Title: CHIA (Acidic mammalian chitinase) in Homo sapiens

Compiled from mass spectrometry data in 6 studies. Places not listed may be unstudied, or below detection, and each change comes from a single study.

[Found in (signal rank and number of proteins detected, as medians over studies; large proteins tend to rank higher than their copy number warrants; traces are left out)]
- 22Rv1 cells  #4900 of 7300 (1 study)
- THP-1 cells  #4800 of 7100 (1 study)

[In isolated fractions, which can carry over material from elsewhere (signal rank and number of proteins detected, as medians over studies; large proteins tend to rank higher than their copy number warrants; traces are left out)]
- AsPC-1 cells, culture medium  #290 of 1300 (1 study)

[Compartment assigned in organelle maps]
- nucleus (UniProt gives secreted and cytoplasm)  NCI-H1975 cells

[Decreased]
- laser-microdissected epithelial cells from human fallopian tube lesions and high-grade serous carcinoma; invasive carcinoma vs FOXJ1-negative epithelium: 1.9-fold (n=6)
- serum-free culture medium of human MDA-MB-231 breast cancer cells; palbociclib (7 days) vs DMSO: 2.1-fold (n=3)